# Rattus norvegicus Utp14a, UTP14A small subunit processome component [D3ZZY2]

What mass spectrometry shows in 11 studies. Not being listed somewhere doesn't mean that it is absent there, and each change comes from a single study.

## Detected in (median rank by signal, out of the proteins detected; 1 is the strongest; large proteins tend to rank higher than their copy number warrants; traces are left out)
heart primordium	#960 of 7200 (1 study)
primitive heart tube	#1400 of 7100 (1 study)
R28 cells	#1100 of 4200 (1 study)
INS-1 cells	#1900 of 5000 (1 study)
ovary	#1600 of 2400 (1 study)
NR8383 cells	#2700 of 6000 (1 study)
bone marrow mesenchymal stromal cells	#3000 of 7300 (1 study)
INS-1E cells	#4500 of 10000 (1 study)
neurointermediate lobe of pituitary	#4800 of 7800 (1 study)

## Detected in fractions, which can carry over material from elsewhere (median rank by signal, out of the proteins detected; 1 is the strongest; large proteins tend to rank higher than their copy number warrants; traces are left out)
INS-1E cells, nucleus	#870 of 9300 (1 study)

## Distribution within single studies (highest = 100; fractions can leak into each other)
fractions of INS-1E cells: nucleus 100, whole 7, membranes 3, cytoplasm 2

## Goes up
bile acid diet (1% w/w, 10 days) vs control diet, in colonic epithelial cells isolated from male Wistar Munich rats: 1.5× (n=5)
1 day of differentiation vs undifferentiated myoblasts, in membrane-enriched fraction of rat L6 myoblast cell line differentiated into myotubes: 1.3× (n=3)
3 days of differentiation vs undifferentiated myoblasts, in membrane-enriched fraction of rat L6 myoblast cell line differentiated into myotubes: 1.4× (n=3)
7-day myotubes vs undifferentiated myoblasts, in membrane-enriched fraction of rat L6 myoblast cell line differentiated into myotubes: 1.8× (n=3)

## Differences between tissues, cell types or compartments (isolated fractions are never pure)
cytoplasm vs total lysate, in Rattus norvegicus INS-1E cells: 5.7× lower (n=3)
membrane fraction vs total lysate, in Rattus norvegicus INS-1E cells: 3.1× lower (n=3)
nucleus vs total lysate, in Rattus norvegicus INS-1E cells: 14× higher (n=3)

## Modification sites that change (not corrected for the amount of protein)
T242 phosphorylation (D3ZZY2): myocardial hypertrophy and fibrosis model vs control, in rat cardiac cells in an in vitro model of myocardial hypertrophy and fibrosis: 2× lower (n=3)